Title: NFIC, Nuclear factor 1, Chlorocebus sabaeus

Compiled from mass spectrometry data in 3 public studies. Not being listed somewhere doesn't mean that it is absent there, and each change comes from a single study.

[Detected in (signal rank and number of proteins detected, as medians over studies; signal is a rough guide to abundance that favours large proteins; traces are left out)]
  COS-7 cells — #1500 of 7900 (1 study)
  Vero E6 cells — #2100 of 5100 (2 studies, 1400 to 2800)
  Vero E6 cells (Chlorocebus sabaeus with Severe acute respiratory syndrome coronavirus 2) — #2300 of 5200 (2 studies, 1800 to 2800)